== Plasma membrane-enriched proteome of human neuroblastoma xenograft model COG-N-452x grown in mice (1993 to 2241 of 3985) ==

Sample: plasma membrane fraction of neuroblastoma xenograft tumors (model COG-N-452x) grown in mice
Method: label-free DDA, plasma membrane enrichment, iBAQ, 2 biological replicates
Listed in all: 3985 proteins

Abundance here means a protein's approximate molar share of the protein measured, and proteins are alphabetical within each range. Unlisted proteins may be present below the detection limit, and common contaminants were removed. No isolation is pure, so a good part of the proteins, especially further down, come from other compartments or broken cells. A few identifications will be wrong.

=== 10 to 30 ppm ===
AAGAB Alpha- and gamma-adaptin-binding protein p34: annotated in: cytoplasm and cytosol
AAR2 Protein AAR2 homolog
AARS1 Alanine--tRNA ligase, cytoplasmic: annotated in: cytoplasm and nucleus
AASDHPPT L-aminoadipate-semialdehyde dehydrogenase-phosphopantetheinyl transferase: annotated in: cytoplasm and cytosol
ABCA3 Phospholipid-transporting ATPase ABCA3: annotated in: endosome and multivesicular body membrane
ABCG1 ATP-binding cassette sub-family G member 1: annotated in: endoplasmic reticulum and Golgi
ABHD17C Alpha/beta hydrolase domain-containing protein 17C: annotated in: recycling endosome membrane and cell projection
ACTN1 Alpha-actinin-1: annotated in: cytoplasm and cytoskeleton
ADAM17 Disintegrin and metalloproteinase domain-containing protein 17: annotated in: cell membrane
ADAM22 Disintegrin and metalloproteinase domain-containing protein 22: annotated in: cell membrane and cell projection
AHNAK Neuroblast differentiation-associated protein AHNAK: annotated in: nucleus
ALG9 Alpha-1,2-mannosyltransferase ALG9: annotated in: endoplasmic reticulum
AMFR E3 ubiquitin-protein ligase AMFR: annotated in: endoplasmic reticulum
ANKRD46 Ankyrin repeat domain-containing protein 46: annotated in: membrane
ANTXR2 Anthrax toxin receptor 2: annotated in: cell membrane and endoplasmic reticulum
AP1M1 AP-1 complex subunit mu-1: annotated in: Golgi and cytoplasmic vesicle
AP3B2 AP-3 complex subunit beta-2: annotated in: cytoplasmic vesicle and clathrin-coated vesicle membrane
AP3D1 AP-3 complex subunit delta-1: annotated in: cytoplasm and Golgi
APLP1 Amyloid beta precursor like protein 1: annotated in: cell membrane and cytoplasm
ARHGAP17 Rho GTPase-activating protein 17: annotated in: membrane and cytoplasm
ASF1A Histone chaperone ASF1A: annotated in: nucleus and chromosome
ATP13A3 Polyamine-transporting ATPase 13A3: annotated in: recycling endosome membrane and early endosome membrane
ATP2A3 Sarcoplasmic/endoplasmic reticulum calcium ATPase 3: annotated in: nucleus and endoplasmic reticulum
ATP6V1G2 V-type proton ATPase subunit G 2: annotated in: melanosome and cytoplasmic vesicle
BCAS2 Pre-mRNA-splicing factor SPF27: annotated in: nucleus and nucleolus
BPGM Bisphosphoglycerate mutase
CAD Multifunctional protein CAD: annotated in: cytoplasm and nucleus
CAMK2D Calcium/calmodulin-dependent protein kinase type II subunit delta: annotated in: cell membrane and sarcolemma
CAMK2G Calcium/calmodulin-dependent protein kinase type II subunit gamma: annotated in: sarcoplasmic reticulum membrane
CCNYL1 Cyclin-Y-like protein 1: annotated in: cell membrane
CD58 Lymphocyte function-associated antigen 3: annotated in: cell membrane
CFAP298 Cilia- and flagella-associated protein 298: annotated in: cytoplasm and cytoskeleton
CHMP4A Charged multivesicular body protein 4a: annotated in: cytoplasmic vesicle membrane and late endosome membrane
CHRNB4 Neuronal acetylcholine receptor subunit beta-4: annotated in: synaptic cell membrane and cell membrane
CLCC1 Chloride channel CLIC-like protein 1: annotated in: endoplasmic reticulum
CLN8 Protein CLN8: annotated in: endoplasmic reticulum
CMTM6 CKLF-like MARVEL transmembrane domain-containing protein 6: annotated in: cell membrane and early endosome membrane
CNN3 Calponin-3
COA1 Cytochrome c oxidase assembly factor 1 homolog: annotated in: mitochondrion
COX6C Cytochrome c oxidase subunit 6C: annotated in: mitochondrion
CPLX2 Complexin-2: annotated in: cytoplasm and cytosol
CRELD2 Protein disulfide isomerase CRELD2: annotated in: endoplasmic reticulum
CRYZ Quinone oxidoreductase: annotated in: cytoplasm
CSNK1G1 Casein kinase I isoform gamma-1: annotated in: cytoplasm
CTTN Src substrate cortactin: annotated in: cytoplasm and cytoskeleton
CUL3 Cullin-3: annotated in: nucleus and Golgi
CUL5 Cullin-5: annotated in: nucleus
CYGB Cytoglobin: annotated in: cytoplasm and nucleus
CYP20A1 Cytochrome P450 20A1: annotated in: membrane
DCTN5 Dynactin subunit 5: annotated in: cytoplasm and cytoskeleton
DDX21 Nucleolar RNA helicase 2: annotated in: nucleus and nucleolus
DGAT1 Diacylglycerol O-acyltransferase 1: annotated in: endoplasmic reticulum
DIAPH1 Protein diaphanous homolog 1: annotated in: cell membrane and cell projection
DLD Dihydrolipoyl dehydrogenase, mitochondrial: annotated in: mitochondrion and nucleus
DLG1 Disks large homolog 1: annotated in: cell membrane and basolateral cell membrane
DLGAP4 Disks large-associated protein 4: annotated in: membrane
DNAJB4 DnaJ homolog subfamily B member 4: annotated in: cytoplasm and cell membrane
DOCK7 Dedicator of cytokinesis protein 7: annotated in: cell projection and axon
DPY19L3 Protein C-mannosyl-transferase DPY19L3: annotated in: endoplasmic reticulum
DUSP3 Dual specificity protein phosphatase 3: annotated in: nucleus and cytoplasm
EIF4A2 Eukaryotic initiation factor 4A-II
EIF4EBP1 Eukaryotic translation initiation factor 4E-binding protein 1: annotated in: cytoplasm and nucleus
EIF4G2 Eukaryotic translation initiation factor 4 gamma 2
EIF5 Eukaryotic translation initiation factor 5: annotated in: cytoplasm
ELAVL1 ELAV-like protein 1: annotated in: cytoplasm and nucleus
ELAVL4 ELAV-like protein 4: annotated in: cytoplasm and perikaryon
EMILIN1 EMILIN-1: annotated in: secreted and extracellular space
EPN1 Epsin-1: annotated in: cytoplasm and cell membrane
ERAP1 Endoplasmic reticulum aminopeptidase 1: annotated in: endoplasmic reticulum
ERBIN Erbin: annotated in: cell junction and hemidesmosome
ERGIC2 Endoplasmic reticulum-Golgi intermediate compartment protein 2: annotated in: endoplasmic reticulum and Golgi
ERGIC3 Endoplasmic reticulum-Golgi intermediate compartment protein 3: annotated in: endoplasmic reticulum and Golgi
ETFA Electron transfer flavoprotein subunit alpha, mitochondrial: annotated in: mitochondrion
EWSR1 RNA-binding protein EWS: annotated in: nucleus and cytoplasm
EXOSC3 Exosome complex component RRP40: annotated in: cytoplasm and nucleus
FAHD1 Oxaloacetate tautomerase FAHD1, mitochondrial: annotated in: mitochondrion and cytoplasm
FAIM2 Protein lifeguard 2: annotated in: cell membrane and membrane raft
FAM3A Protein FAM3A: annotated in: secreted
FKBP1A Peptidyl-prolyl cis-trans isomerase FKBP1A: annotated in: cytoplasm and cytosol
FNTA Protein farnesyltransferase/geranylgeranyltransferase type-1 subunit alpha
FTH1 Ferritin heavy chain: annotated in: cytoplasm and lysosome
FZD2 Frizzled-2: annotated in: membrane and cell membrane
GBA1 Lysosomal acid glucosylceramidase: annotated in: lysosome
GET1 Guided entry of tail-anchored proteins factor 1: annotated in: endoplasmic reticulum
GGT7 Glutathione hydrolase 7: annotated in: membrane
GLUL Glutamine synthetase: annotated in: cytoplasm and cytosol
GMPPB Mannose-1-phosphate guanylyltransferase catalytic subunit beta: annotated in: cytoplasm
GNPNAT1 Glucosamine 6-phosphate N-acetyltransferase: annotated in: Golgi and endosome membrane
GNS N-acetylglucosamine-6-sulfatase: annotated in: lysosome
GOT1 Aspartate aminotransferase, cytoplasmic: annotated in: cytoplasm
GPAT4 Glycerol-3-phosphate acyltransferase 4: annotated in: endoplasmic reticulum
GPX4 Phospholipid hydroperoxide glutathione peroxidase GPX4: annotated in: mitochondrion and cytoplasm
GRB2 Growth factor receptor-bound protein 2: annotated in: nucleus and cytoplasm
GSTM2 Glutathione S-transferase Mu 2: annotated in: cytoplasm
HERPUD2 Homocysteine-responsive endoplasmic reticulum-resident ubiquitin-like domain member 2 protein: annotated in: membrane
HGSNAT Heparan-alpha-glucosaminide N-acetyltransferase: annotated in: lysosome
HIGD2A HIG1 domain family member 2A, mitochondrial: annotated in: mitochondrion
HLA-DRA/HLA-DQA2 HLA class II histocompatibility antigen, DR alpha chain: annotated in: cell membrane and endoplasmic reticulum
HPF1 Histone PARylation factor 1: annotated in: chromosome and nucleus
HSPA1L Heat shock 70 kDa protein 1-like
IDH3A Isocitrate dehydrogenase [NAD] subunit alpha, mitochondrial: annotated in: mitochondrion
IFT27 Intraflagellar transport protein 27 homolog: annotated in: cell projection and cilium
IGFBP2 Insulin-like growth factor-binding protein 2: annotated in: secreted
IPO4 Importin-4: annotated in: cytoplasm and nucleus
ITGB5 Integrin beta-5: annotated in: cell membrane
JPT2 Jupiter microtubule associated homolog 2: annotated in: cytoplasm and nucleus
KCNN2 Small conductance calcium-activated potassium channel protein 2: annotated in: membrane and cytoplasm
KDSR 3-ketodihydrosphingosine reductase: annotated in: endoplasmic reticulum
KIAA1549 UPF0606 protein KIAA1549: annotated in: membrane and cell projection
KIAA2013 Uncharacterized protein KIAA2013: annotated in: membrane
KPNA4 Importin subunit alpha-3: annotated in: cytoplasm and nucleus
LACTB2 Endoribonuclease LACTB2: annotated in: mitochondrion
LAMB1 Laminin subunit beta-1: annotated in: secreted and extracellular space
LCP1 Plastin-2: annotated in: cytoplasm and cytoskeleton
LMNB2 Lamin-B2: annotated in: nucleus
LRRC8D Volume-regulated anion channel subunit LRRC8D: annotated in: cell membrane and endoplasmic reticulum
LUC7L2 Putative RNA-binding protein Luc7-like 2: annotated in: nucleus and nucleoplasm
LZIC Protein LZIC
MAP2K6 Dual specificity mitogen-activated protein kinase kinase 6: annotated in: nucleus and cytoplasm
MAP4K4 Mitogen-activated protein kinase kinase kinase kinase 4: annotated in: cytoplasm
MAT2B Methionine adenosyltransferase 2 subunit beta
MED4 Mediator of RNA polymerase II transcription subunit 4: annotated in: nucleus
METAP2 Methionine aminopeptidase 2: annotated in: cytoplasm
METTL9 Protein-L-histidine N-pros-methyltransferase: annotated in: endoplasmic reticulum and mitochondrion
MFSD10 Major facilitator superfamily domain-containing protein 10: annotated in: nucleus and cell membrane
MMP2 72 kDa type IV collagenase: annotated in: secreted and extracellular space
MOB4 MOB-like protein phocein: annotated in: cytoplasm and perinuclear region
MOSPD2 Motile sperm domain-containing protein 2: annotated in: endoplasmic reticulum
MRPL11 Large ribosomal subunit protein uL11m: annotated in: mitochondrion
MRPS14 Small ribosomal subunit protein uS14m: annotated in: mitochondrion
NCAPG Condensin complex subunit 3: annotated in: nucleus and cytoplasm
NCKAP1 Nck-associated protein 1: annotated in: cell membrane and cell projection
NDRG4 Protein NDRG4: annotated in: cytoplasm and cytosol
NDUFAF2 NADH dehydrogenase [ubiquinone] 1 alpha subcomplex assembly factor 2: annotated in: mitochondrion
NHERF1 Na(+)/H(+) exchange regulatory cofactor NHE-RF1: annotated in: cytoplasm and apical cell membrane
NOL3 Nucleolar protein 3: annotated in: nucleus and nucleolus
NOP58 Nucleolar protein 58: annotated in: nucleus and nucleolus
NRAS GTPase NRas: annotated in: cell membrane and Golgi
NRCAM Neuronal cell adhesion molecule: annotated in: cell membrane and cell projection
NUCKS1 Nuclear ubiquitous casein and cyclin-dependent kinase substrate 1: annotated in: nucleus and chromosome
OTUD6B Deubiquitinase OTUD6B
P4HA1 Prolyl 4-hydroxylase subunit alpha-1: annotated in: endoplasmic reticulum
PABPN1 Polyadenylate-binding protein 2: annotated in: nucleus and cytoplasm
PDXK Pyridoxal kinase: annotated in: cytoplasm and cytosol
PGAP1 GPI inositol-deacylase: annotated in: endoplasmic reticulum
PGAP4 GPI-N-acetylgalactosamine transferase PGAP4: annotated in: Golgi
PITPNA Phosphatidylinositol transfer protein alpha isoform: annotated in: cytoplasm and nucleus
PITPNC1 Cytoplasmic phosphatidylinositol transfer protein 1: annotated in: cytoplasm
PLPPR2 Phospholipid phosphatase-related protein type 2: annotated in: membrane
PLXNA3 Plexin-A3: annotated in: cell membrane
PLXNA4 Plexin-A4: annotated in: cell membrane
POGLUT3 Protein O-glucosyltransferase 3: annotated in: endoplasmic reticulum
PPM1A Protein phosphatase 1A: annotated in: nucleus and cytoplasm
PPME1 Protein phosphatase methylesterase 1
PPP1R14B Protein phosphatase 1 regulatory subunit 14B: annotated in: cytoplasm
PPP1R7 Protein phosphatase 1 regulatory subunit 7: annotated in: nucleus
PPP2CB Serine/threonine-protein phosphatase 2A catalytic subunit beta isoform: annotated in: cytoplasm and nucleus
PRPS2 Ribose-phosphate pyrophosphokinase 2
PRPSAP1 Phosphoribosyl pyrophosphate synthase-associated protein 1
PSAT1 Phosphoserine aminotransferase
PSIP1 PC4 and SFRS1-interacting protein: annotated in: nucleus
PTPRF Receptor-type tyrosine-protein phosphatase F: annotated in: membrane
RAB11FIP2 Rab11 family-interacting protein 2: annotated in: cell projection and phagocytic cup
RAB31 Ras-related protein Rab-31: annotated in: Golgi and early endosome
RANBP6 Ran-binding protein 6: annotated in: cytoplasm and nucleus
RASA3 Ras GTPase-activating protein 3: annotated in: cell membrane
RBM8A RNA-binding protein 8A: annotated in: nucleus and cytoplasm
RELA Transcription factor p65: annotated in: nucleus and cytoplasm
RELL1 RELT-like protein 1: annotated in: cell membrane
RFC5 Replication factor C subunit 5: annotated in: nucleus
RGMB Repulsive guidance molecule B: annotated in: cell membrane and membrane raft
RIMOC1 RAB7A-interacting MON1-CCZ1 complex subunit 1: annotated in: cytoplasm and cytosol
RNASEH2A Ribonuclease H2 subunit A: annotated in: nucleus
RNF150 RING finger protein 150: annotated in: membrane
RPA1 Replication protein A 70 kDa DNA-binding subunit: annotated in: nucleus and pml body
RPRD1B Regulation of nuclear pre-mRNA domain-containing protein 1B: annotated in: nucleus
RPS23 Small ribosomal subunit protein uS12: annotated in: cytoplasm and cytosol
RRAGB Ras-related GTP-binding protein B: annotated in: cytoplasm and lysosome
RSL1D1 Ribosomal L1 domain-containing protein 1: annotated in: nucleus and nucleolus
RUNDC3A RUN domain-containing protein 3A
SCAP Sterol regulatory element-binding protein cleavage-activating protein: annotated in: endoplasmic reticulum and Golgi
SCD5 Stearoyl-CoA desaturase 5: annotated in: endoplasmic reticulum
SEC23A Protein transport protein Sec23A: annotated in: cytoplasmic vesicle and copii-coated vesicle membrane
SEH1L Nucleoporin SEH1: annotated in: chromosome and centromere
SERPINC1 Antithrombin-III: annotated in: secreted and extracellular space
SERPING1 Plasma protease C1 inhibitor: annotated in: secreted
SF1 Splicing factor 1: annotated in: nucleus
SF3B4 Splicing factor 3B subunit 4: annotated in: nucleus
SF3B6 Splicing factor 3B subunit 6: annotated in: nucleus
SH3GLB2 Endophilin-B2: annotated in: cytoplasm
SIL1 Nucleotide exchange factor SIL1: annotated in: endoplasmic reticulum
SLC20A2 Sodium-dependent phosphate transporter 2: annotated in: cell membrane and apical cell membrane
SLC22A5 Organic cation/carnitine transporter 2: annotated in: cell membrane and apical cell membrane
SLC25A4 ADP/ATP translocase 1: annotated in: mitochondrion and membrane
SLC29A3 Equilibrative nucleoside transporter 3: annotated in: lysosome and late endosome membrane
SLC30A9 Proton-coupled zinc antiporter SLC30A9, mitochondrial: annotated in: mitochondrion and nucleus
SLC6A15 Sodium-dependent neutral amino acid transporter B(0)AT2: annotated in: membrane
SLC8A1 Sodium/calcium exchanger 1: annotated in: cell membrane
SMARCA5 SWI/SNF-related matrix-associated actin-dependent regulator of chromatin subfamily A member 5: annotated in: nucleus and chromosome
SMARCB1 SWI/SNF-related matrix-associated actin-dependent regulator of chromatin subfamily B member 1: annotated in: nucleus
SMC2 Structural maintenance of chromosomes protein 2: annotated in: nucleus and cytoplasm
SMPD4 Sphingomyelin phosphodiesterase 4: annotated in: endoplasmic reticulum and Golgi
SNX1 Sorting nexin-1: annotated in: endosome membrane and Golgi
SNX12 Sorting nexin-12: annotated in: membrane
SPAG9 C-Jun-amino-terminal kinase-interacting protein 4: annotated in: cytoplasm and perinuclear region
SPPL2B Signal peptide peptidase-like 2B: annotated in: cell membrane and Golgi
SPRYD7 SPRY domain-containing protein 7
STAT5B/STAT5A Signal transducer and activator of transcription 5B: annotated in: cytoplasm and nucleus
STIM1 Stromal interaction molecule 1: annotated in: cell membrane and endoplasmic reticulum
STK16 Serine/threonine-protein kinase 16: annotated in: cytoplasm and perinuclear region
STK39 STE20/SPS1-related proline-alanine-rich protein kinase: annotated in: cytoplasm and nucleus
STUB1 E3 ubiquitin-protein ligase CHIP: annotated in: cytoplasm and nucleus
SVOP Synaptic vesicle 2-related protein: annotated in: cytoplasmic vesicle and secretory vesicle
TFAM Transcription factor A, mitochondrial: annotated in: mitochondrion
THOC3 THO complex subunit 3: annotated in: nucleus
TIMM17A Mitochondrial import inner membrane translocase subunit Tim17-A: annotated in: mitochondrion
TIMM17B Mitochondrial import inner membrane translocase subunit Tim17-B: annotated in: mitochondrion
TIMMDC1 Complex I assembly factor TIMMDC1, mitochondrial: annotated in: mitochondrion
TMEFF1 Tomoregulin-1: annotated in: cell membrane
TMEM106B Transmembrane protein 106B: annotated in: late endosome membrane and lysosome
TMEM108 Transmembrane protein 108: annotated in: membrane and postsynaptic density
TMEM127 Transmembrane protein 127: annotated in: cell membrane and cytoplasm
TNPO1 Transportin-1: annotated in: cytoplasm and nucleus
TOR1B Torsin-1B: annotated in: endoplasmic reticulum and nucleus
TPBGL Trophoblast glycoprotein-like: annotated in: membrane
TPM1 Tropomyosin alpha-1 chain: annotated in: cytoplasm and cytoskeleton
TRAPPC1 Trafficking protein particle complex subunit 1: annotated in: Golgi and endoplasmic reticulum
TRAPPC3 Trafficking protein particle complex subunit 3: annotated in: Golgi and endoplasmic reticulum
TSFM Elongation factor Ts, mitochondrial: annotated in: mitochondrion
TSPAN5 Tetraspanin-5: annotated in: cell membrane
TSPAN7 Tetraspanin-7: annotated in: membrane
TTC9B Tetratricopeptide repeat protein 9B
TVP23B/TVP23C Golgi apparatus membrane protein TVP23 homolog B: annotated in: membrane
TXN2 Thioredoxin, mitochondrial: annotated in: mitochondrion
UBE2L6 Ubiquitin/ISG15-conjugating enzyme E2 L6
UBIAD1 UbiA prenyltransferase domain-containing protein 1: annotated in: endoplasmic reticulum and Golgi
UBLCP1 Ubiquitin-like domain-containing CTD phosphatase 1: annotated in: nucleus
UBQLN2 Ubiquilin-2: annotated in: cytoplasm and nucleus
UCHL3 Ubiquitin carboxyl-terminal hydrolase isozyme L3: annotated in: cytoplasm
UCK2 Uridine-cytidine kinase 2
UQCC1 Ubiquinol-cytochrome c reductase complex assembly factor 1: annotated in: mitochondrion and cytoplasmic vesicle
VANGL1 Vang-like protein 1: annotated in: cell membrane
VKORC1L1 Vitamin K epoxide reductase complex subunit 1-like protein 1: annotated in: endoplasmic reticulum
VMA12 Vacuolar ATPase assembly protein VMA12: annotated in: cytoplasmic vesicle and copi-coated vesicle membrane
VPS26A Vacuolar protein sorting-associated protein 26A: annotated in: cytoplasm and endosome membrane
VPS37B Vacuolar protein sorting-associated protein 37B: annotated in: late endosome membrane
VPS4B Vacuolar protein sorting-associated protein 4B: annotated in: late endosome membrane
WDR5 WD repeat-containing protein 5: annotated in: nucleus
ZNRD2 Protein ZNRD2: annotated in: cytoplasm